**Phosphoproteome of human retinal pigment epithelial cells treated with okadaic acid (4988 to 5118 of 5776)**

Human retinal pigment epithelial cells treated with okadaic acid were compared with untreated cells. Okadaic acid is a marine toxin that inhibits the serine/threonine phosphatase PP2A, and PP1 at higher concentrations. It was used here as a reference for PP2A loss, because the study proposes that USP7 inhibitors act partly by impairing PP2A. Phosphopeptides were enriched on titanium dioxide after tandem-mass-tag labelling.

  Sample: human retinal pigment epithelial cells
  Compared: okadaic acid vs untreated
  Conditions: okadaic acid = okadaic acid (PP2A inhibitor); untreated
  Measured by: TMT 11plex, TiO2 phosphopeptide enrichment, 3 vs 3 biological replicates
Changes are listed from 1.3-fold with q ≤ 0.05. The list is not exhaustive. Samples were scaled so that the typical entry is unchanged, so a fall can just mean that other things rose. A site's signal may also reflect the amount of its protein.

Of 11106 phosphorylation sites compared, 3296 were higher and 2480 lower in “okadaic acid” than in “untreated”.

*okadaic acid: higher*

| Symbol | Residue | Accession | Protein | Fold change | Replicates agreeing | q |
| --- | --- | --- | --- | --- | --- | --- |
| EPS15L1 | S377 | Q9UBC2 | Epidermal growth factor receptor substrate 15-like 1 | 1.6x | 3/3 | 0.008 |
| PLEC | S1732 | Q15149 | Plectin | 1.6x | 3/3 | 0.001 |
| PUM1 | S124 | Q14671 | Pumilio homolog 1 | 1.6x | 3/3 | 0.003 |
| RSRC1 | S12 | Q96IZ7 | Serine/Arginine-related protein 53 | 1.6x | 3/3 | 0.005 |
| TOP2B | S1581 | Q02880 | DNA topoisomerase 2-beta | 1.6x | 3/3 | 0.0006 |
| BAZ1A | S1363 | Q9NRL2 | Bromodomain adjacent to zinc finger domain protein 1A | 1.6x | 3/3 | 0.001 |
| MED13L | S2083 | Q71F56 | Mediator of RNA polymerase II transcription subunit 13-like | 1.6x | 3/3 | 0.001 |
| RRM2 | T33 | P31350 | Ribonucleoside-diphosphate reductase subunit M2 | 1.6x | 3/3 | 0.003 |
| PLEKHA5 | S937 | Q9HAU0 | Pleckstrin homology domain-containing family A member 5 | 1.6x | 3/3 | 0.0002 |
| CEP170 | S1280 | Q5SW79 | Centrosomal protein of 170 kDa | 1.6x | 3/3 | 0.0005 |
| SMARCAD1 | S79 | Q9H4L7 | SWI/SNF-related matrix-associated actin-dependent regulator of chromatin subfamily A containing DEAD/H box 1 | 1.6x | 3/3 | 0.002 |
| POP1 | T365 | Q99575 | Ribonucleases P/MRP protein subunit POP1 | 1.6x | 3/3 | 0.002 |
| ZC3H13 | S241 | Q5T200 | Zinc finger CCCH domain-containing protein 13 | 1.6x | 3/3 | 0.0005 |
| SNRNP70 | S320 | P08621 | U1 small nuclear ribonucleoprotein 70 kDa | 1.6x | 3/3 | 0.005 |
| BCL9L | S121 | Q86UU0 | B-cell CLL/lymphoma 9-like protein | 1.6x | 3/3 | 0.02 |
| DHX38 | S234 | Q92620 | Pre-mRNA-splicing factor ATP-dependent RNA helicase PRP16 | 1.6x | 3/3 | 0.002 |
| ERC1 | S21 | Q8IUD2 | ELKS/Rab6-interacting/CAST family member 1 | 1.6x | 3/3 | 0.003 |
| MYCBP2 | S3478 | O75592 | E3 ubiquitin-protein ligase MYCBP2 | 1.6x | 3/3 | 0.008 |
| KLC1 | S524 | Q07866 | Kinesin light chain 1 | 1.6x | 3/3 | 0.0002 |
| DKC1 | S21 | O60832 | H/ACA ribonucleoprotein complex subunit DKC1 | 1.6x | 3/3 | 0.002 |
| MAP4K4 | S710 | O95819 | Mitogen-activated protein kinase kinase kinase kinase 4 | 1.6x | 3/3 | 0.006 |
| CAV1 | S9 | Q03135 | Caveolin-1 | 1.6x | 3/3 | 0.002 |
| EPHA2 | Y772 | P29317 | Ephrin type-A receptor 2 | 1.6x | 3/3 | 0.0008 |
| TBCC | S168 | Q15814 | Tubulin-specific chaperone C | 1.6x | 3/3 | 0.003 |
| MIA2/CTAGE4/CTAGE6/… | T1009 | Q96PC5 | Melanoma inhibitory activity protein 2 | 1.6x | 3/3 | 0.005 |
| MYO9B | S1267 and/or T1271 | Q13459 | Unconventional myosin-IXb | 1.6x | 3/3 | 0.0003 |
| SLC33A1 | S22 | O00400 | Acetyl-coenzyme A transporter 1 | 1.5x | 3/3 | 0.0004 |
| ATXN2L | S678 | Q8WWM7 | Ataxin-2-like protein | 1.5x | 3/3 | 0.02 |
| SAE1 | S185 | Q9UBE0 | SUMO-activating enzyme subunit 1 | 1.5x | 3/3 | 0.0003 |
| TMPO | S436 | P42166 | Lamina-associated polypeptide 2, isoform alpha | 1.5x | 3/3 | 0.001 |
| PTRH2 | S57 | Q9Y3E5 | Peptidyl-tRNA hydrolase 2, mitochondrial | 1.5x | 3/3 | 0.0008 |
| RAD23B | S160 | P54727 | UV excision repair protein RAD23 homolog B | 1.5x | 3/3 | 0.001 |
| UBR4 | T1761 | Q5T4S7 | E3 ubiquitin-protein ligase UBR4 | 1.5x | 3/3 | 0.01 |
| OXR1 | S204 | Q8N573 | Oxidation resistance protein 1 | 1.5x | 3/3 | 0.005 |
| PARVA | S62 | Q9NVD7 | Alpha-parvin | 1.5x | 3/3 | 0.006 |
| CNOT2 | S90 | Q9NZN8 | CCR4-NOT transcription complex subunit 2 | 1.5x | 3/3 | 0.03 |
| FUBP1 | S99 | Q96AE4 | Far upstream element-binding protein 1 | 1.5x | 3/3 | 0.0005 |
| PTPN14 | T459 | Q15678 | Tyrosine-protein phosphatase non-receptor type 14 | 1.5x | 3/3 | 0.006 |
| STK33 | S87 | Q9BYT3 | Serine/threonine-protein kinase 33 | 1.5x | 3/3 | 0.0005 |
| ADD1 | S12 | P35611 | Alpha-adducin | 1.5x | 3/3 | 0.001 |
| PNN | S68 | Q9H307 | Pinin | 1.5x | 3/3 | 0.0004 |
| AIDA | S162 | Q96BJ3 | Axin interactor, dorsalization-associated protein | 1.5x | 3/3 | 0.002 |
| ARHGAP11A | S620 | Q6P4F7 | Rho GTPase-activating protein 11A | 1.5x | 3/3 | 0.0007 |
| CNTROB | S80 | Q8N137 | Centrobin | 1.5x | 3/3 | 0.001 |
| TTN | S282 and/or S284 | Q8WZ42 | Titin | 1.5x | 3/3 | 0.0003 |
| LRBA | S1488 | P50851 | Lipopolysaccharide-responsive and beige-like anchor protein | 1.5x | 3/3 | 0.0007 |
| PRRC2C | S2105 | Q9Y520 | Protein PRRC2C | 1.5x | 3/3 | 0.0001 |
| DYNC1H1 | S4162 | Q14204 | Cytoplasmic dynein 1 heavy chain 1 | 1.5x | 3/3 | 0.04 |
| CEP170 | S1085 | Q5SW79 | Centrosomal protein of 170 kDa | 1.5x | 3/3 | 0.002 |
| MVB12B | S224 | Q9H7P6 | Multivesicular body subunit 12B | 1.5x | 3/3 | 0.03 |
| BLTP3B | S953 | A0JNW5 | Bridge-like lipid transfer protein family member 3B | 1.5x | 3/3 | 0.003 |
| ALMS1 | S3781 | Q8TCU4 | Centrosome-associated protein ALMS1 | 1.5x | 3/3 | 0.003 |
| EIF4G1 | T1211 | Q04637 | Eukaryotic translation initiation factor 4 gamma 1 | 1.5x | 3/3 | 0.001 |
| KIDINS220 | S885 | Q9ULH0 | Kinase D-interacting substrate of 220 kDa | 1.5x | 3/3 | 0.0008 |
| EXOC1 | S470 | Q9NV70 | Exocyst complex component 1 | 1.5x | 3/3 | 0.02 |
| COPB2 | S787 | P35606 | Coatomer subunit beta' | 1.5x | 3/3 | 0.002 |
| UPF1 | S1107 | Q92900 | Regulator of nonsense transcripts 1 | 1.5x | 3/3 | 0.0002 |
| ABI1 | S222 | Q8IZP0 | Abl interactor 1 | 1.5x | 3/3 | 0.0003 |
| CALD1 | T86 | Q05682 | Caldesmon | 1.5x | 3/3 | 0.02 |
| TNKS1BP1 | S1073 | Q9C0C2 | 182 kDa tankyrase-1-binding protein | 1.5x | 3/3 | 0.002 |
| PRRC2C | S1242 | Q9Y520 | Protein PRRC2C | 1.5x | 3/3 | 0.0002 |
| TOP2B | T1292 | Q02880 | DNA topoisomerase 2-beta | 1.5x | 3/3 | 0.002 |
| RABGEF1 | S124 | Q9UJ41 | Rab5 GDP/GTP exchange factor | 1.5x | 3/3 | 0.001 |
| HNRNPM | S432 | P52272 | Heterogeneous nuclear ribonucleoprotein M | 1.5x | 3/3 | 0.03 |
| MTRR | S189 | Q9UBK8 | Methionine synthase reductase | 1.5x | 3/3 | 0.008 |
| SF3B1 | T227 | O75533 | Splicing factor 3B subunit 1 | 1.5x | 3/3 | 0.001 |
| ABI2 | S368 | Q9NYB9 | Abl interactor 2 | 1.5x | 3/3 | 0.001 |
| DCTN1 | T108 | Q14203 | Dynactin subunit 1 | 1.5x | 3/3 | 0.0008 |
| ISCU | S14 | Q9H1K1 | Iron-sulfur cluster assembly enzyme ISCU | 1.5x | 3/3 | 0.001 |
| EIF4G1 | T1073 | Q04637 | Eukaryotic translation initiation factor 4 gamma 1 | 1.5x | 3/3 | 0.005 |
| SRSF11 | S464 | Q05519 | Serine/arginine-rich splicing factor 11 | 1.5x | 3/3 | 0.003 |
| ABI1 | S231 | Q8IZP0 | Abl interactor 1 | 1.5x | 3/3 | 0.0004 |
| DR1 | S105 | Q01658 | Protein Dr1 | 1.5x | 3/3 | 0.0006 |
| MTDH | S146 | Q86UE4 | Protein LYRIC | 1.5x | 3/3 | 0.003 |
| EI24 | S330 | O14681 | Etoposide-induced protein 2.4 homolog | 1.5x | 3/3 | 0.001 |
| ATG2A | S403 | Q2TAZ0 | Autophagy-related protein 2 homolog A | 1.5x | 3/3 | 0.006 |
| NFIC | S279 | P08651 | Nuclear factor 1 C-type | 1.5x | 3/3 | 0.0004 |
| SRRM2 | S2684 | Q9UQ35 | Serine/arginine repetitive matrix protein 2 | 1.5x | 3/3 | 0.001 |
| NUP188 | S1717 | Q5SRE5 | Nucleoporin NUP188 | 1.5x | 3/3 | 0.0001 |
| ILKAP | S13 | Q9H0C8 | Integrin-linked kinase-associated serine/threonine phosphatase 2C | 1.5x | 3/3 | 0.005 |
| MICAL3 | T684 and/or S687 | Q7RTP6 | [F-actin]-monooxygenase MICAL3 | 1.5x | 3/3 | 0.004 |
| SSB | S350 | P05455 | Lupus La protein | 1.5x | 3/3 | 0.04 |
| TPD52L2 | T23 | O43399 | Tumor protein D54 | 1.5x | 3/3 | 0.001 |
| KIAA1671 | S1488 | Q9BY89 | Uncharacterized protein KIAA1671 | 1.5x | 3/3 | 0.0003 |
| SPTBN1 | T2195 | Q01082 | Spectrin beta chain, non-erythrocytic 1 | 1.5x | 3/3 | 0.03 |
| ALKBH5 | S374 | Q6P6C2 | RNA demethylase ALKBH5 | 1.5x | 3/3 | 0.004 |
| RASA3 | S90 | Q14644 | Ras GTPase-activating protein 3 | 1.5x | 3/3 | 0.008 |
| ZNF629 | S625 | Q9UEG4 | Zinc finger protein 629 | 1.5x | 3/3 | 0.005 |
| MAP3K11 | S524 | Q16584 | Mitogen-activated protein kinase kinase kinase 11 | 1.5x | 3/3 | 0.005 |
| ARHGEF17 | S507 and/or S527 | Q96PE2 | Rho guanine nucleotide exchange factor 17 | 1.5x | 3/3 | 0.009 |
| LRRC41 | S326 | Q15345 | Leucine-rich repeat-containing protein 41 | 1.5x | 3/3 | 0.0006 |
| TWF1 | S143 | Q12792 | Twinfilin-1 | 1.5x | 3/3 | 0.0003 |
| RBM39 | S337 | Q14498 | RNA-binding protein 39 | 1.5x | 3/3 | 0.007 |
| IKBKG | S196 | Q9Y6K9 | NF-kappa-B essential modulator | 1.5x | 3/3 | 0.005 |
| NHSL3 | S971 | Q9P206 | NHS-like protein 3 | 1.5x | 3/3 | 0.0004 |
| RANBP9 | S473 | Q96S59 | Ran-binding protein 9 | 1.5x | 3/3 | 0.002 |
| SIPA1L3 | S97 | O60292 | Signal-induced proliferation-associated 1-like protein 3 | 1.5x | 3/3 | 0.009 |
| RBM10 | S797 | P98175 | RNA-binding protein 10 | 1.5x | 3/3 | 0.005 |
| MARCKS | T143 | P29966 | Myristoylated alanine-rich C-kinase substrate | 1.5x | 3/3 | 0.002 |
| SPTBN2 | S31 | O15020 | Spectrin beta chain, non-erythrocytic 2 | 1.5x | 3/3 | 0.02 |
| LRCH3 | S516 | Q96II8 | DISP complex protein LRCH3 | 1.5x | 3/3 | 0.0004 |
| PHKA1 | S758 | P46020 | Phosphorylase b kinase regulatory subunit alpha, skeletal muscle isoform | 1.5x | 3/3 | 0.01 |
| ACIN1 | S240 | Q9UKV3 | Apoptotic chromatin condensation inducer in the nucleus | 1.5x | 3/3 | 0.0002 |
| HAUS6 | S624 | Q7Z4H7 | HAUS augmin-like complex subunit 6 | 1.5x | 3/3 | 0.005 |
| GRK3/GRK2 | S487 | P35626 | G protein-coupled receptor kinase 3 | 1.5x | 3/3 | 0.03 |
| MAP7D1 | S442 | Q3KQU3 | MAP7 domain-containing protein 1 | 1.5x | 3/3 | 0.0002 |
| SMG9 | S32 | Q9H0W8 | Nonsense-mediated mRNA decay factor SMG9 | 1.5x | 3/3 | 0.0005 |
| CCDC9 | T83 | Q9Y3X0 | Coiled-coil domain-containing protein 9 | 1.5x | 3/3 | 0.001 |
| TNKS1BP1 | S1138 | Q9C0C2 | 182 kDa tankyrase-1-binding protein | 1.5x | 3/3 | 0.0006 |
| NBEAL2 | T1867 | Q6ZNJ1 | Neurobeachin-like protein 2 | 1.5x | 3/3 | 0.003 |
| ANLN | S642 | Q9NQW6 | Anillin | 1.5x | 3/3 | 0.006 |
| TP53BP1 | S1656 | Q12888 | TP53-binding protein 1 | 1.5x | 3/3 | 0.002 |
| AMOTL2 | S50 | Q9Y2J4 | Angiomotin-like protein 2 | 1.5x | 3/3 | 0.0004 |
| ZC3H11A | S108 | O75152 | Zinc finger CCCH domain-containing protein 11A | 1.5x | 3/3 | 0.0008 |
| RPRD2 | T723 | Q5VT52 | Regulation of nuclear pre-mRNA domain-containing protein 2 | 1.5x | 3/3 | 0.006 |
| BICC1 | S633 | Q9H694 | Protein bicaudal C homolog 1 | 1.5x | 3/3 | 0.0007 |
| KATNA1 | S109 | O75449 | Katanin p60 ATPase-containing subunit A1 | 1.5x | 3/3 | 0.02 |
| TAGLN | S186 | Q01995 | Transgelin | 1.5x | 3/3 | 0.001 |
| DOCK7 | S970 | Q96N67 | Dedicator of cytokinesis protein 7 | 1.5x | 3/3 | 0.01 |
| CDK16 | S110 | Q00536 | Cyclin-dependent kinase 16 | 1.5x | 3/3 | 0.0003 |
| MTMR14 | S646 | Q8NCE2 | Phosphatidylinositol-3,5-bisphosphate 3-phosphatase MTMR14 | 1.5x | 3/3 | 0.02 |
| EXOC7 | S283 | Q9UPT5 | Exocyst complex component 7 | 1.5x | 3/3 | 0.0004 |
| SLTM | S912 | Q9NWH9 | SAFB-like transcription modulator | 1.5x | 3/3 | 0.02 |
| DMXL2 | S2399 | Q8TDJ6 | DmX-like protein 2 | 1.5x | 3/3 | 0.002 |
| RIPOR1 | S1205 | Q6ZS17 | Rho family-interacting cell polarization regulator 1 | 1.5x | 3/3 | 0.01 |
| EPS8L2 | S459 | Q9H6S3 | Epidermal growth factor receptor kinase substrate 8-like protein 2 | 1.5x | 3/3 | 0.003 |
| IGF2R | S2401 | P11717 | Cation-independent mannose-6-phosphate receptor | 1.5x | 3/3 | 0.003 |
| SLC19A1 | S515 | P41440 | Reduced folate transporter | 1.5x | 3/3 | 0.001 |
| PDLIM5 | T208 | Q96HC4 | PDZ and LIM domain protein 5 | 1.5x | 3/3 | 0.0004 |
| SYNM | S1181 | O15061 | Synemin | 1.5x | 3/3 | 0.008 |
| TACC3 | S558 | Q9Y6A5 | Transforming acidic coiled-coil-containing protein 3 | 1.5x | 3/3 | 0.007 |